== Protein abundance in human SH-SY5Y neuroblastoma cells overexpressing Trk receptors (1 to 249 of 3993) ==

SH-SY5Y is a widely used human neuroblastoma line without MYCN amplification. It is often used as a model of sympathetic neurons because it can be induced to differentiate. Here the cells overexpressed TrkA, TrkB or TrkC, the receptors for the neurotrophins NGF, BDNF and NT-3. They were serum-starved and stimulated with the matching ligand over a time course of up to 24 hours, and all conditions are pooled.

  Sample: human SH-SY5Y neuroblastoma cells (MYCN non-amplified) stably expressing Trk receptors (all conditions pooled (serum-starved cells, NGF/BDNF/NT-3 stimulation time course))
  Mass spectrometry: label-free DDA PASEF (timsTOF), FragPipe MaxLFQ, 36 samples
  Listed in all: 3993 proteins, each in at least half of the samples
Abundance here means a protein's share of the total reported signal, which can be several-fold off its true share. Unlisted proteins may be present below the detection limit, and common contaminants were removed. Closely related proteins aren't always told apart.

1. ACTB (Actin, cytoplasmic 1) — 19000 ppm
2. TUBA4A (Tubulin alpha-4A chain) — 11000 ppm
3. HNRNPA1 (Heterogeneous nuclear ribonucleoprotein A1) — 9800 ppm
4. TUBB (Tubulin beta chain) — 9100 ppm
5. HSPA8 (Heat shock cognate 71 kDa protein) — 8600 ppm
6. LGALS1 (Galectin-1) — 8200 ppm
7. VIM (Vimentin) — 7700 ppm
8. EEF2 (Elongation factor 2) — 6800 ppm
9. YWHAE (14-3-3 protein epsilon) — 5600 ppm
10. H4C1 (Histone H4) — 5400 ppm
11. H3C1 (Histone H3.1) — 5200 ppm
12. PRDX1 (Peroxiredoxin-1) — 5100 ppm
13. RPLP2 (Large ribosomal subunit protein P2) — 4600 ppm
14. H2BC12 (Histone H2B type 1-K) — 4600 ppm
15. CALR (Calreticulin) — 4500 ppm
16. RPSA (Small ribosomal subunit protein uS2) — 4200 ppm
17. CFL1 (Cofilin-1) — 4200 ppm
18. HMGB1 (High mobility group protein B1) — 3900 ppm
19. PPIA (Peptidyl-prolyl cis-trans isomerase A) — 3900 ppm
20. HSP90AB1 (Heat shock protein HSP 90-beta) — 3800 ppm
21. TPM3 (Tropomyosin alpha-3 chain) — 3700 ppm
22. RPS12 (Small ribosomal subunit protein eS12) — 3700 ppm
23. NME1 (Nucleoside diphosphate kinase A) — 3700 ppm
24. MDH2 (Malate dehydrogenase, mitochondrial) — 3600 ppm
25. NPM1 (Nucleophosmin) — 3600 ppm
26. LDHB (L-lactate dehydrogenase B chain) — 3500 ppm
27. TMSB4X (Thymosin beta-4) — 3500 ppm
28. HSP90AA1 (Heat shock protein HSP 90-alpha) — 3400 ppm
29. ATP5F1B (ATP synthase F(1) complex subunit beta, mitochondrial) — 3300 ppm
30. PKM (Pyruvate kinase PKM) — 3200 ppm
31. LMNA (Prelamin-A/C) — 3200 ppm
32. PTMA (Prothymosin alpha) — 3200 ppm
33. HNRNPK (Heterogeneous nuclear ribonucleoprotein K) — 3200 ppm
34. HSPA5 (Endoplasmic reticulum chaperone BiP) — 3200 ppm
35. LDHA (L-lactate dehydrogenase A chain) — 3100 ppm
36. EIF4A1 (Eukaryotic initiation factor 4A-I) — 3100 ppm
37. RACK1 (Small ribosomal subunit protein RACK1) — 3100 ppm
38. H2AC18 (Histone H2A type 2-A) — 3000 ppm
39. HSPD1 (60 kDa heat shock protein, mitochondrial) — 3000 ppm
40. HNRNPU (Heterogeneous nuclear ribonucleoprotein U) — 2800 ppm
41. CALM1 (Calmodulin-1) — 2800 ppm
42. EEF1A1 (Elongation factor 1-alpha 1) — 2700 ppm
43. PFN1 (Profilin-1) — 2700 ppm
44. HNRNPA3 (Heterogeneous nuclear ribonucleoprotein A3) — 2700 ppm
45. ARHGDIA (Rho GDP-dissociation inhibitor 1) — 2600 ppm
46. RPL4 (Large ribosomal subunit protein uL4) — 2600 ppm
47. RPS15A (Small ribosomal subunit protein uS8) — 2600 ppm
48. HSPB1 (Heat shock protein beta-1) — 2600 ppm
49. ALDOA (Fructose-bisphosphate aldolase A) — 2500 ppm
50. STMN1 (Stathmin) — 2500 ppm
51. FSCN1 (Fascin) — 2500 ppm
52. GAPDH (Glyceraldehyde-3-phosphate dehydrogenase) — 2300 ppm
53. ARF1 (ADP-ribosylation factor 1) — 2200 ppm
54. UCHL1 (Ubiquitin carboxyl-terminal hydrolase isozyme L1) — 2200 ppm
55. SFPQ (Splicing factor, proline- and glutamine-rich) — 2200 ppm
56. ENO1 (Alpha-enolase) — 2200 ppm
57. PARK7 (Parkinson disease protein 7) — 2100 ppm
58. RPL6 (Large ribosomal subunit protein eL6) — 2100 ppm
59. RPL11 (Large ribosomal subunit protein uL5) — 2100 ppm
60. KHDRBS1 (KH domain-containing, RNA-binding, signal transduction-associated protein 1) — 2100 ppm
61. SRSF1 (Serine/arginine-rich splicing factor 1) — 2000 ppm
62. SNRPB (Small nuclear ribonucleoprotein-associated proteins B and B') — 2000 ppm
63. RPL3 (Large ribosomal subunit protein uL3) — 2000 ppm
64. YWHAZ (14-3-3 protein zeta/delta) — 2000 ppm
65. HNRNPD (Heterogeneous nuclear ribonucleoprotein D0) — 2000 ppm
66. HSP90B1 (Endoplasmin) — 2000 ppm
67. NCL (Nucleolin) — 1900 ppm
68. EIF5A (Eukaryotic translation initiation factor 5A-1) — 1900 ppm
69. HNRNPL (Heterogeneous nuclear ribonucleoprotein L) — 1900 ppm
70. GSTP1 (Glutathione S-transferase P) — 1900 ppm
71. H3-7 (Histone H3-7) — 1900 ppm
72. HNRNPA1L3 (Heterogeneous nuclear ribonucleoprotein A1-like 3) — 1900 ppm
73. PTGES3 (Prostaglandin E synthase 3) — 1900 ppm
74. RPS8 (Small ribosomal subunit protein eS8) — 1900 ppm
75. RPL8 (Large ribosomal subunit protein uL2) — 1900 ppm
76. PDIA3 (Protein disulfide-isomerase A3) — 1900 ppm
77. H1-2 (Histone H1.2) — 1900 ppm
78. RPL7A (Large ribosomal subunit protein eL8) — 1800 ppm
79. YBX1 (Y-box-binding protein 1) — 1800 ppm
80. TMSB10 (Thymosin beta-10) — 1800 ppm
81. HNRNPH1 (Heterogeneous nuclear ribonucleoprotein H) — 1800 ppm
82. SRSF2 (Serine/arginine-rich splicing factor 2) — 1800 ppm
83. HSPE1 (10 kDa heat shock protein, mitochondrial) — 1800 ppm
84. FUS (RNA-binding protein FUS) — 1800 ppm
85. HSPA1A (Heat shock 70 kDa protein 1A) — 1800 ppm
86. NONO (Non-POU domain-containing octamer-binding protein) — 1700 ppm
87. H2BC21 (Histone H2B type 2-E) — 1700 ppm
88. RPL32 (Large ribosomal subunit protein eL32) — 1700 ppm
89. MTPN (Myotrophin) — 1700 ppm
90. SNRPD1 (Small nuclear ribonucleoprotein Sm D1) — 1700 ppm
91. GNB1 (Guanine nucleotide-binding protein G(I)/G(S)/G(T) subunit beta-1) — 1600 ppm
92. TPI1 (Triosephosphate isomerase) — 1600 ppm
93. DBN1 (Drebrin) — 1600 ppm
94. PARP1 (Poly [ADP-ribose] polymerase 1) — 1600 ppm
95. CACYBP (Calcyclin-binding protein) — 1600 ppm
96. PGK1 (Phosphoglycerate kinase 1) — 1600 ppm
97. GNB2 (Guanine nucleotide-binding protein G(I)/G(S)/G(T) subunit beta-2) — 1600 ppm
98. NME2 (Nucleoside diphosphate kinase B) — 1600 ppm
99. ILF3 (Interleukin enhancer-binding factor 3) — 1600 ppm
100. PTMS (Parathymosin) — 1500 ppm, seen in 34 of 36
101. RPL38 (Large ribosomal subunit protein eL38) — 1500 ppm
102. VCP (Transitional endoplasmic reticulum ATPase) — 1500 ppm
103. NEDD8 (Ubiquitin-like protein NEDD8) — 1500 ppm
104. HNRNPF (Heterogeneous nuclear ribonucleoprotein F) — 1500 ppm
105. RPL15 (Large ribosomal subunit protein eL15) — 1500 ppm
106. YWHAG (14-3-3 protein gamma) — 1500 ppm
107. TUBB3 (Tubulin beta-3 chain) — 1500 ppm
108. CALU (Calumenin) — 1500 ppm
109. AHCY (Adenosylhomocysteinase) — 1400 ppm
110. CCT2 (T-complex protein 1 subunit beta) — 1400 ppm
111. PRDX6 (Peroxiredoxin-6) — 1400 ppm
112. RPL18 (Large ribosomal subunit protein eL18) — 1400 ppm
113. HNRNPAB (Heterogeneous nuclear ribonucleoprotein A/B) — 1400 ppm
114. HMGB2 (High mobility group protein B2) — 1400 ppm
115. RPL7 (Large ribosomal subunit protein uL30) — 1400 ppm
116. RPS6 (Small ribosomal subunit protein eS6) — 1400 ppm
117. HNRNPM (Heterogeneous nuclear ribonucleoprotein M) — 1400 ppm
118. TBCA (Tubulin-specific chaperone A) — 1300 ppm
119. SNRPF (Small nuclear ribonucleoprotein F) — 1300 ppm
120. DBH (Dopamine beta-hydroxylase) — 1300 ppm
121. NAP1L1 (Nucleosome assembly protein 1-like 1) — 1300 ppm
122. CLTC (Clathrin heavy chain 1) — 1300 ppm
123. RPLP0 (Large ribosomal subunit protein uL10) — 1300 ppm
124. HDGF (Hepatoma-derived growth factor) — 1300 ppm
125. RPL13 (Large ribosomal subunit protein eL13) — 1300 ppm
126. RPL30 (Large ribosomal subunit protein eL30) — 1300 ppm
127. DHX9 (ATP-dependent RNA helicase A) — 1300 ppm
128. YWHAH (14-3-3 protein eta) — 1300 ppm
129. RPS11 (Small ribosomal subunit protein uS17) — 1300 ppm
130. KPNB1 (Importin subunit beta-1) — 1200 ppm
131. ANXA2 (Annexin A2) — 1200 ppm
132. TUBB2B (Tubulin beta-2B chain) — 1200 ppm
133. PAICS (Bifunctional phosphoribosylaminoimidazole carboxylase/phosphoribosylaminoimidazole succinocarboxamide synthetase) — 1200 ppm
134. DYNC1H1 (Cytoplasmic dynein 1 heavy chain 1) — 1200 ppm
135. HMGA1 (High mobility group protein HMG-I/HMG-Y) — 1200 ppm
136. CLIC4 (Chloride intracellular channel protein 4) — 1200 ppm
137. RPS28 (Small ribosomal subunit protein eS28) — 1200 ppm
138. YWHAB (14-3-3 protein beta/alpha) — 1200 ppm
139. PDIA6 (Protein disulfide-isomerase A6) — 1200 ppm
140. PHB2 (Prohibitin-2) — 1200 ppm
141. H2AC4 (Histone H2A type 1-B/E) — 1200 ppm
142. RPS21 (Small ribosomal subunit protein eS21) — 1200 ppm
143. MARCKS (Myristoylated alanine-rich C-kinase substrate) — 1200 ppm
144. VDAC2 (Non-selective voltage-gated ion channel VDAC2) — 1200 ppm
145. RBP1 (Retinol-binding protein 1) — 1100 ppm
146. PSMD2 (26S proteasome non-ATPase regulatory subunit 2) — 1100 ppm
147. P4HB (Protein disulfide-isomerase) — 1100 ppm
148. TUFM (Elongation factor Tu, mitochondrial) — 1100 ppm
149. HSPH1 (Heat shock protein 105 kDa) — 1100 ppm
150. SRSF3 (Serine/arginine-rich splicing factor 3) — 1100 ppm
151. HNRNPDL (Heterogeneous nuclear ribonucleoprotein D-like) — 1100 ppm
152. GPI (Glucose-6-phosphate isomerase) — 1100 ppm
153. RPS3A (Small ribosomal subunit protein eS1) — 1100 ppm
154. SRP9 (Signal recognition particle 9 kDa protein) — 1100 ppm
155. SERPINH1 (Serpin H1) — 1100 ppm
156. FASN (Fatty acid synthase) — 1100 ppm
157. MACROH2A1 (Core histone macro-H2A.1) — 1100 ppm
158. CBX3 (Chromobox protein homolog 3) — 1100 ppm
159. MATR3 (Matrin-3) — 1100 ppm
160. RPL10A (Large ribosomal subunit protein uL1) — 1000 ppm
161. TKT (Transketolase) — 1000 ppm
162. HNRNPH3 (Heterogeneous nuclear ribonucleoprotein H3) — 1000 ppm
163. PSMC6 (26S proteasome regulatory subunit 10B) — 1000 ppm
164. TMSB15A (Thymosin beta-15A) — 1000 ppm
165. CCT3 (T-complex protein 1 subunit gamma) — 1000 ppm
166. ERH (Enhancer of rudimentary homolog) — 1000 ppm
167. RPS9 (Small ribosomal subunit protein uS4) — 1000 ppm
168. ILF2 (Interleukin enhancer-binding factor 2) — 1000 ppm
169. SEPTIN11 (Septin-11) — 1000 ppm
170. PDCD5 (Programmed cell death protein 5) — 1000 ppm
171. RPS13 (Small ribosomal subunit protein uS15) — 1000 ppm
172. RBMX (RNA-binding motif protein, X chromosome) — 1000 ppm
173. LMNB1 (Lamin-B1) — 1000 ppm
174. DDX3X (ATP-dependent RNA helicase DDX3X) — 990 ppm
175. PAFAH1B3 (Platelet-activating factor acetylhydrolase IB subunit alpha1) — 980 ppm
176. PRPF19 (Pre-mRNA-processing factor 19) — 980 ppm
177. RPS10 (Small ribosomal subunit protein eS10) — 970 ppm
178. PTBP1 (Polypyrimidine tract-binding protein 1) — 970 ppm
179. H1-5 (Histone H1.5) — 970 ppm
180. FABP5 (Fatty acid-binding protein 5) — 970 ppm
181. SNRPD2 (Small nuclear ribonucleoprotein Sm D2) — 960 ppm
182. DLD (Dihydrolipoyl dehydrogenase, mitochondrial) — 960 ppm
183. MYH9 (Myosin-9) — 950 ppm
184. RAN (GTP-binding nuclear protein Ran) — 950 ppm
185. SOD1 (Superoxide dismutase [Cu-Zn]) — 940 ppm
186. CCT7 (T-complex protein 1 subunit eta) — 940 ppm
187. RPL17 (Large ribosomal subunit protein uL22) — 940 ppm
188. FKBP4 (Peptidyl-prolyl cis-trans isomerase FKBP4) — 930 ppm
189. EEF1G (Elongation factor 1-gamma) — 930 ppm
190. SLC25A11 (Mitochondrial 2-oxoglutarate/malate carrier protein) — 920 ppm
191. AKR1B1 (Aldo-keto reductase family 1 member B1) — 910 ppm
192. RPS18 (Small ribosomal subunit protein uS13) — 910 ppm
193. TRA2B (Transformer-2 protein homolog beta) — 910 ppm
194. RHOA (Transforming protein RhoA) — 900 ppm
195. DPYSL3 (Dihydropyrimidinase-related protein 3) — 880 ppm
196. MAPRE1 (Microtubule-associated protein RP/EB family member 1) — 880 ppm
197. RPS2 (Small ribosomal subunit protein uS5) — 880 ppm
198. ANP32A (Acidic leucine-rich nuclear phosphoprotein 32 family member A) — 870 ppm
199. TPM4 (Tropomyosin alpha-4 chain) — 870 ppm
200. U2AF1 (Splicing factor U2AF 35 kDa subunit) — 870 ppm
201. RPL27 (Large ribosomal subunit protein eL27) — 860 ppm
202. PDIA4 (Protein disulfide-isomerase A4) — 860 ppm
203. SUPT16H (FACT complex subunit SPT16) — 860 ppm
204. IDH2 (Isocitrate dehydrogenase [NADP], mitochondrial) — 850 ppm
205. PABPC1 (Polyadenylate-binding protein 1) — 850 ppm
206. DDX5 (Probable ATP-dependent RNA helicase DDX5) — 850 ppm
207. TRIM28 (Transcription intermediary factor 1-beta) — 840 ppm
208. LSM4 (U6 snRNA-associated Sm-like protein LSm4) — 830 ppm
209. SRSF7 (Serine/arginine-rich splicing factor 7) — 830 ppm
210. PPIB (Peptidyl-prolyl cis-trans isomerase B) — 820 ppm
211. SPTAN1 (Spectrin alpha chain, non-erythrocytic 1) — 820 ppm
212. TCP1 (T-complex protein 1 subunit alpha) — 820 ppm
213. TALDO1 (Transaldolase) — 810 ppm
214. SMC1A (Structural maintenance of chromosomes protein 1A) — 810 ppm
215. MSTO1 (Protein misato homolog 1) — 810 ppm, seen in 32 of 36
216. SRP14 (Signal recognition particle 14 kDa protein) — 810 ppm
217. HSPA9 (Stress-70 protein, mitochondrial) — 810 ppm
218. RPS15 (Small ribosomal subunit protein uS19) — 800 ppm
219. CCT5 (T-complex protein 1 subunit epsilon) — 790 ppm
220. PGAM1 (Phosphoglycerate mutase 1) — 780 ppm
221. NASP (Nuclear autoantigenic sperm protein) — 780 ppm
222. ACOT7 (Cytosolic acyl coenzyme A thioester hydrolase) — 770 ppm
223. RPS29 (Small ribosomal subunit protein uS14) — 770 ppm
224. PSMB5 (Proteasome subunit beta type-5) — 770 ppm
225. RPL21 (Large ribosomal subunit protein eL21) — 760 ppm
226. RPL28 (Large ribosomal subunit protein eL28) — 760 ppm
227. OTUB1 (Ubiquitin thioesterase OTUB1) — 760 ppm
228. RPS20 (Small ribosomal subunit protein uS10) — 750 ppm
229. NDUFAB1 (Acyl carrier protein, mitochondrial) — 750 ppm
230. DDX39B (Spliceosome RNA helicase DDX39B) — 750 ppm
231. SCARF2 (Scavenger receptor class F member 2) — 740 ppm, seen in 25 of 36
232. TARDBP (TAR DNA-binding protein 43) — 740 ppm
233. PRMT1 (Protein arginine N-methyltransferase 1) — 740 ppm
234. FUBP1 (Far upstream element-binding protein 1) — 740 ppm
235. DPYSL2 (Dihydropyrimidinase-related protein 2) — 740 ppm
236. CCT6A (T-complex protein 1 subunit zeta) — 730 ppm
237. LIMD2 (LIM domain-containing protein 2) — 730 ppm
238. ALYREF (THO complex subunit 4) — 730 ppm
239. C1QBP (Complement component 1 Q subcomponent-binding protein, mitochondrial) — 720 ppm
240. BOLA2 (BolA-like protein 2) — 720 ppm
241. NAP1L4 (Nucleosome assembly protein 1-like 4) — 710 ppm
242. RANBP1 (Ran-specific GTPase-activating protein) — 710 ppm
243. HINT1 (Adenosine 5'-monophosphoramidase HINT1) — 710 ppm
244. COX5B (Cytochrome c oxidase subunit 5B, mitochondrial) — 700 ppm
245. H1-10 (Histone H1.10) — 700 ppm
246. MARCKSL1 (MARCKS-related protein) — 700 ppm
247. RPS27A (Ubiquitin-ribosomal protein eS31 fusion protein) — 700 ppm
248. HNRNPA0 (Heterogeneous nuclear ribonucleoprotein A0) — 700 ppm
249. SF3B3 (Splicing factor 3B subunit 3) — 700 ppm

Cytoplasmic actin and tubulins lead the list, followed by hnRNP A1, the chaperone HSC70, galectin-1 and vimentin. Calreticulin ranks relatively high, which fits its reported link to favourable, MYCN non-amplified neuroblastoma.